== Mus musculus Copa (Coatomer subunit alpha) [Q8CIE6] (entries 1 to 277 of 555) ==

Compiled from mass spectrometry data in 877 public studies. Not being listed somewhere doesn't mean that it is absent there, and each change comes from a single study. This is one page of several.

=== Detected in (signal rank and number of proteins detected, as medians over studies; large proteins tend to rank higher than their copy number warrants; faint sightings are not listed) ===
B16-F10 cells | rank 54 of 7400 (1 study)
colon epithelium (Mus musculus with Citrobacter rodentium) | rank 59 of 6300 (1 study)
sublingual gland | rank 50 of 3900 (1 study)
submandibular gland | rank 58 of 3900 (1 study)
B16 cells | rank 77 of 5600 (1 study)
embryo head | rank 93 of 7400 (1 study)
N9 microglia | rank 89 of 6300 (1 study)
LLC cells | rank 88 of 5500 (1 study)
proximal colon | rank 93 of 5900 (1 study)
MH22a cells | rank 96 of 6300 (1 study)
activated CD4+ T cells | rank 93 of 4600 (2 studies, 85 to 100)
lacrimal gland | rank 53 of 1500 (1 study)
distal colon | rank 110 of 6000 (1 study)
spinal cord neural stem cells | rank 110 of 5400 (1 study)
NSC-34 cells | rank 120 of 6300 (1 study)
ML-1 cells | rank 130 of 7000 (1 study)
skin fibroblasts | rank 120 of 5400 (1 study)
mini-oocytes | rank 130 of 6000 (1 study)
alveolar type 2 cells | rank 110 of 3700 (1 study)
lung fibroblasts | rank 150 of 7100 (1 study)
pericytes | rank 140 of 5000 (1 study)
preosteoclasts | rank 140 of 5600 (1 study)
Th2 cells | rank 170 of 7200 (2 studies, 64 to 270)
gastric epithelial cells | rank 130 of 4400 (1 study)
pancreatic islets | rank 150 of 5500 (7 studies, 18 to 320)
liver endothelial cells | rank 130 of 4100 (1 study)
lymph node T cells | rank 180 of 7000 (1 study)
cardiac endothelial cells | rank 100 of 2100 (1 study)
fibroblasts | rank 190 of 6400 (2 studies, 64 to 320)
late 2-cell embryo | rank 170 of 5200 (2 studies, 150 to 200)
alveolar macrophages | rank 160 of 4000 (1 study)
late 1-cell embryo | rank 180 of 5200 (2 studies, 160 to 210)
liver sinusoidal endothelial cells | rank 200 of 6500 (1 study)
forebrain | rank 220 of 7600 (1 study)
γδT17 cells | rank 200 of 6100 (1 study)
glomeruli | rank 270 of 9700 (1 study)
colon epithelial cells | rank 190 of 4700 (5 studies, 67 to 290)
spinal cord stem cell cultures | rank 200 of 4900 (1 study)
cortical neurons (Mus musculus with West Nile virus) | rank 200 of 4800 (1 study)
spermatocytes | rank 240 of 7000 (1 study)
MII oocytes | rank 210 of 5200 (3 studies, 140 to 240)
spermatogonia | rank 230 of 5900 (2 studies, 200 to 260)
activated B cells | rank 290 of 7800 (2 studies, 200 to 390)
neural progenitor cells | rank 160 of 2400 (3 studies, 160 to 560)
MutuDC cells | rank 270 of 6400 (1 study)
morula | rank 170 of 2400 (4 studies, 150 to 1000)
colon | rank 200 of 3300 (12 studies, middle half 160 to 400)
8-cell embryo | rank 160 of 1900 (4 studies, 120 to 200)
bone marrow neutrophils | rank 230 of 4000 (3 studies, 210 to 690)
podocytes | rank 270 of 5500 (2 studies, 210 to 320)
intestinal crypts | rank 220 of 3800 (2 studies, 110 to 330)
embryo | rank 270 of 5400 (2 studies, 210 to 330)
cytotoxic T cells | rank 300 of 6600 (5 studies, 260 to 340)
colon (Mus musculus with Citrobacter rodentium) | rank 260 of 4700 (1 study)
periodontal ligament | rank 83 of 500 (1 study)
hepatocellular carcinoma tumor | rank 120 of 1100 (1 study)
blood progenitor cells | rank 340 of 8300 (1 study)
reprogrammed hepatocytes | rank 230 of 3800 (1 study)
forepaw | rank 220 of 3500 (1 study)
iKras PDAC cells | rank 270 of 5100 (1 study)
lung tumor | rank 270 of 5000 (2 studies, 140 to 400)
full-grown oocytes | rank 220 of 3200 (2 studies, 190 to 240)
somites | rank 330 of 7500 (1 study)
anterior presomitic mesoderm | rank 330 of 7500 (1 study)
dorsal root ganglion macrophages | rank 160 of 1900 (1 study)
4-cell embryo | rank 160 of 1700 (4 studies, 140 to 210)
NCU10K cells | rank 240 of 3600 (1 study)
E0771 cells | rank 310 of 6000 (1 study)
nucleus pulposus | rank 260 of 4300 (1 study)
muscle satellite cells | rank 210 of 2700 (1 study)
AML cells | rank 310 of 5600 (1 study)
spleen B cells | rank 320 of 5900 (2 studies, 270 to 360)
germinal vesicle oocytes | rank 250 of 3800 (2 studies, 160 to 340)
Paneth cells (Mus musculus with Salmonella enterica) | rank 290 of 4600 (1 study)
cortical astrocytes | rank 270 of 3900 (2 studies, 59 to 470)
Paneth cells | rank 290 of 4600 (1 study)
cecum | rank 280 of 4200 (1 study)
posterior presomitic mesoderm | rank 370 of 7400 (1 study)
metaphase II oocytes | rank 180 of 1600 (1 study)
tenocytes | rank 340 of 6200 (1 study)
2-cell embryo | rank 190 of 1800 (2 studies, 150 to 220)
bEnd.3 cells | rank 320 of 5300 (2 studies, 180 to 460)
bone marrow monocytes | rank 280 of 4100 (1 study)
1-cell embryo | rank 200 of 2000 (2 studies, 170 to 220)
B cells | rank 350 of 6000 (3 studies, 170 to 390)
TtT/GF cells | rank 200 of 2000 (1 study)
lung neutrophils | rank 280 of 4000 (2 studies, 230 to 340)
blood basophils | rank 280 of 3700 (1 study)
osteoclasts | rank 270 of 3400 (1 study)
large intestine | rank 390 of 7300 (1 study)
KPK cells | rank 280 of 3700 (1 study)
head | rank 350 of 5800 (1 study)
neocortex | rank 340 of 5100 (1 study)
back skin | rank 280 of 3600 (1 study)
T-cell blasts | rank 310 of 4100 (1 study)
diaphragm | rank 380 of 6100 (1 study)
induced regulatory T cells | rank 300 of 3800 (1 study)
pulmonary artery smooth muscle cells | rank 240 of 2200 (1 study)
Ba/F3 cells | rank 350 of 4900 (3 studies, 310 to 420)
MEF cells | rank 360 of 5100 (1 study)
type II pneumocytes | rank 200 of 1600 (1 study)
lens fiber cells | rank 240 of 2300 (1 study)
cardiac outflow tract | rank 400 of 6200 (1 study)
peritoneal mast cells | rank 350 of 4700 (1 study)
intestinal organoids | rank 350 of 4600 (3 studies, 310 to 420)
cortical thymic epithelial cells | rank 280 of 2900 (1 study)
calvarial osteoblasts | rank 370 of 4800 (1 study)
KP-1 cells | rank 320 of 3600 (1 study)
forebrain excitatory neurons | rank 360 of 4700 (1 study)
small intestine | rank 380 of 5200 (3 studies, 210 to 540)
bone marrow-derived dendritic cells (Mus musculus with Murine coronavirus) | rank 270 of 2600 (1 study)
thalamus | rank 500 of 8800 (1 study)
retinal progenitor cells | rank 370 of 4700 (1 study)
MPC3 cells | rank 280 of 2500 (1 study)
gastruloids | rank 390 of 5000 (1 study)
naive CD4+ T cells | rank 320 of 3500 (4 studies, 170 to 540)
hippocampal slice culture | rank 230 of 1800 (1 study)
C2C12 cells | rank 440 of 6100 (2 studies, 330 to 560)
tendon | rank 310 of 3000 (2 studies, 120 to 500)
spinal cord macrophages | rank 530 of 8400 (1 study)
bone marrow pro/pre-B cells | rank 380 of 4200 (1 study)
colon secretory progenitor cells | rank 200 of 1100 (1 study)
lens | rank 320 of 3100 (2 studies, 230 to 420)
embryonic cerebral cortex | rank 460 of 6200 (2 studies)
tail tendon | rank 290 of 2300 (1 study)
Th17 cells | rank 410 of 4600 (2 studies, 350 to 460)
glomerular endothelial cells | rank 380 of 4000 (1 study)
lung adenocarcinoma cells | rank 450 of 5500 (1 study)
LM3 cells | rank 460 of 5800 (1 study)
peritoneal exudate cells | rank 420 of 4700 (1 study)
NIH-3T3 cells | rank 410 of 4600 (8 studies, middle half 250 to 560)
oocytes | rank 280 of 2000 (7 studies, 210 to 680)
muscle stem cells | rank 470 of 5900 (2 studies, 360 to 580)
intestine | rank 480 of 6000 (4 studies, 140 to 1200)
back skin dermis | rank 270 of 1900 (1 study)
pancreas | rank 320 of 2700 (5 studies, 15 to 330)
cortical neurons | rank 440 of 4900 (9 studies, middle half 270 to 620)
Hoxb8-FL cells | rank 320 of 2600 (1 study)
inhibitory forebrain neurons | rank 390 of 3800 (1 study)
ovary | rank 520 of 6900 (2 studies, 210 to 840)
stomach | rank 560 of 7700 (3 studies, 410 to 610)
kidney glomerulus | rank 600 of 8800 (1 study)
dendritic cells | rank 150 of 560 (1 study)
hippocampal neurons | rank 560 of 7300 (2 studies, 440 to 680)
AML12 cells | rank 420 of 4100 (3 studies, 240 to 640)
granulosa cells | rank 370 of 3200 (1 study)
CLU177 cells | rank 420 of 4100 (1 study)
pancreatic epithelial cells | rank 480 of 5400 (1 study)
IMG microglial cells | rank 580 of 7700 (2 studies, 450 to 710)
spleen | rank 530 of 6300 (12 studies, middle half 220 to 830)
natural killer cells | rank 450 of 4600 (2 studies, 290 to 620)
MIN6 cells | rank 510 of 5600 (2 studies, 130 to 880)
lymph node fibroblastic reticular cells | rank 360 of 2800 (1 study)
T cells | rank 480 of 5100 (4 studies, 290 to 760)
testis | rank 470 of 4800 (10 studies, middle half 330 to 580)
colon enterocytes | rank 260 of 1500 (1 study)
hematopoietic stem cells | rank 480 of 4900 (2 studies, 430 to 530)
cancer-associated fibroblasts | rank 520 of 5500 (1 study)
leukemia stem cells | rank 540 of 6100 (2 studies, 400 to 690)
RAW264.7 cells (Mus musculus with Streptococcus suis) | rank 370 of 2800 (1 study)
thoracic aorta | rank 620 of 7900 (1 study)
blastocyst | rank 450 of 4200 (5 studies, 200 to 720)
embryonic fibroblasts | rank 490 of 4800 (26 studies, middle half 250 to 620)
activated splenocytes | rank 500 of 5000 (1 study)
bone marrow-derived macrophages | rank 420 of 3600 (13 studies, middle half 110 to 450)
abscess interface (Mus musculus with Staphylococcus aureus) | rank 340 of 2200 (1 study)
CD4+ T cells | rank 560 of 6100 (9 studies, middle half 520 to 600)
paw skin | rank 600 of 6900 (2 studies, 580 to 630)
gonadal white adipocytes | rank 640 of 7600 (1 study)
mesangial cells | rank 430 of 3500 (1 study)
CT26 cells | rank 340 of 2100 (1 study)
ear dermis | rank 330 of 2000 (1 study)
thymus | rank 650 of 7800 (3 studies, 300 to 780)
colonic mucus | rank 290 of 1500 (1 study)
intestinal epithelial cells | rank 640 of 7300 (1 study)
naive CD8+ T cells | rank 520 of 4700 (2 studies, 500 to 540)
immortalized macrophages | rank 440 of 3400 (2 studies, 430 to 460)
Pfa1 cells | rank 480 of 4100 (1 study)
lung | rank 560 of 5400 (20 studies, middle half 330 to 680)
hepatocytes | rank 480 of 3900 (5 studies, 200 to 1700)
jejunum | rank 520 of 4500 (4 studies, 150 to 570)
kidney | rank 520 of 4600 (28 studies, middle half 380 to 770)
bone marrow | rank 520 of 4400 (4 studies, 360 to 1100)
right atrium | rank 580 of 5500 (2 studies, 480 to 690)
left atrium | rank 580 of 5300 (2 studies, 470 to 690)
CD8+ T cells | rank 650 of 6500 (15 studies, middle half 420 to 920)
synovial fluid | rank 360 of 2000 (1 study)
neural retina | rank 640 of 6200 (2 studies, 440 to 830)
colon absorptive progenitor cells | rank 330 of 1600 (1 study)
liver | rank 550 of 4500 (96 studies, middle half 360 to 730)
Neuro-2a cells | rank 690 of 6900 (3 studies, 570 to 1100)
preCFU-E bone marrow progenitors | rank 550 of 4400 (1 study)
round spermatids | rank 650 of 6100 (2 studies, 290 to 1000)
kidney medullary cells | rank 540 of 4200 (1 study)
primary myoblasts | rank 590 of 5000 (2 studies, 580 to 600)
embryonic stem cells | rank 600 of 4900 (26 studies, middle half 400 to 810)
lung tumor-derived cells | rank 360 of 1800 (1 study)
cultured microglia | rank 720 of 7000 (1 study)
BMA3.1A7 cells | rank 640 of 5500 (1 study)
cultured hippocampal neurons | rank 580 of 4400 (1 study)
bone marrow inflammatory monocytes | rank 720 of 6700 (1 study)
bone marrow-derived dendritic cells | rank 480 of 2900 (2 studies, 310 to 640)
neural stem cells | rank 530 of 3600 (4 studies, 300 to 650)
EpH4 cells | rank 390 of 1800 (1 study)
cardiomyocytes | rank 570 of 3900 (2 studies, 530 to 620)
preMegE bone marrow progenitors | rank 600 of 4200 (1 study)
prostate | rank 510 of 3100 (2 studies, 440 to 590)
J774A.1 cells | rank 530 of 3200 (2 studies, 300 to 760)
Hoxb8-derived macrophages | rank 670 of 5100 (2 studies, 650 to 690)
mIMCD-3 cells | rank 660 of 5100 (2 studies, 330 to 1000)
cecal submucosal edema | rank 430 of 2100 (1 study)
dorsal root ganglion | rank 840 of 7900 (3 studies, 210 to 940)
cortical cultures (Mus musculus with Human alphaherpesvirus 1) | rank 610 of 4100 (1 study)
Y1 cells | rank 560 of 3400 (1 study)
macrophages | rank 710 of 5500 (2 studies, 590 to 820)
peritoneal macrophages | rank 790 of 6800 (1 study)
cortical cultures | rank 630 of 4200 (1 study)
RAW264.7 cells | rank 600 of 3800 (6 studies, 260 to 1300)
glomerulus | rank 640 of 4200 (5 studies, 310 to 1200)
skin | rank 500 of 2600 (4 studies, 340 to 830)
BV-2 cells | rank 770 of 6000 (5 studies, 520 to 920)
monocytic MDSCs | rank 430 of 1900 (1 study)
colon crypt stem cells | rank 400 of 1600 (1 study)
ileum | rank 400 of 1600 (3 studies, 130 to 480)
cornea | rank 320 of 1000 (2 studies, 160 to 480)
adipose tissue | rank 820 of 6500 (1 study)
microglia | rank 770 of 5600 (10 studies, middle half 620 to 1200)
epididymal white adipose tissue | rank 710 of 4800 (5 studies, 150 to 1000)
J774A.1 cells (Mus musculus with Mycobacterium smegmatis) | rank 210 of 430 (1 study)
colon tuft cells | rank 300 of 830 (1 study)
heart left ventricle | rank 670 of 4200 (5 studies, 340 to 870)
cortico-hippocampal neurons | rank 640 of 3800 (1 study)
hepatoma cells | rank 960 of 8600 (1 study)
small intestine epithelium | rank 680 of 4200 (2 studies, 590 to 780)
aorta | rank 630 of 3600 (5 studies, 480 to 1100)
trachea | rank 380 of 1300 (1 study)
3T3-L1 adipocytes | rank 580 of 3000 (1 study)
intestinal villus | rank 340 of 1000 (1 study)
small cell lung cancer cells | rank 810 of 5700 (1 study)
aortic arch | rank 480 of 1900 (2 studies, 270 to 680)
C2C12 myotubes | rank 660 of 3700 (4 studies, 330 to 1200)
brain endothelial cells | rank 660 of 3700 (6 studies, 350 to 1100)
gonadal adipose tissue | rank 890 of 6400 (1 study)
aortic root | rank 550 of 2400 (1 study)
subcutaneous white adipose tissue | rank 880 of 6100 (3 studies, 680 to 1100)
blood myeloid cells | rank 880 of 6000 (1 study)
liver-recruited macrophages | rank 770 of 4600 (1 study)
primary neurons | rank 1100 of 9200 (1 study)
oocytes and preimplantation embryos | rank 590 of 2600 (1 study)
retina | rank 640 of 3100 (15 studies, middle half 360 to 1100)
prefrontal cortex | rank 870 of 5600 (4 studies, 300 to 1400)
pluripotent stem cells | rank 980 of 7000 (1 study)
pancreatic cancer organoids | rank 840 of 5100 (1 study)
sciatic nerve | rank 870 of 5500 (6 studies, 210 to 1700)
immortalized bone marrow-derived macrophages | rank 780 of 4400 (5 studies, 300 to 910)
muscle-tendon junction | rank 690 of 3400 (1 study)
neuroblastoma tumor | rank 1100 of 8200 (2 studies, 560 to 1600)
kidney abscess (Mus musculus with Staphylococcus aureus) | rank 540 of 2100 (1 study)
marginal zone B cells | rank 840 of 4900 (1 study)
splenic marginal zone B cells | rank 850 of 4900 (1 study)
kidney cortex | rank 510 of 1800 (1 study)
primary hepatocytes | rank 860 of 4900 (2 studies, 480 to 1200)
midbrain | rank 870 of 5100 (1 study)
kidney tubules | rank 950 of 6100 (2 studies, 750 to 1200)
brain | rank 870 of 5100 (41 studies, middle half 630 to 1200)
splenic CD4+ T cells | rank 510 of 1700 (1 study)
GT1-7 cells | rank 750 of 3700 (1 study)
splenic red pulp macrophages | rank 990 of 6400 (1 study)
visceral adipose tissue | rank 990 of 6300 (2 studies, 670 to 1300)
subcutaneous adipose tissue | rank 980 of 6200 (2 studies, 710 to 1300)
calvaria | rank 840 of 4600 (1 study)
right ventricle | rank 890 of 4900 (3 studies, 810 to 1500)
tear fluid | rank 460 of 1300 (2 studies, 440 to 490)
cerebral microvessels | rank 620 of 2300 (1 study)
mast cells | rank 1100 of 6600 (1 study)
spleen T cells | rank 770 of 3300 (1 study)
brown adipose tissue | rank 880 of 4300 (11 studies, middle half 630 to 1100)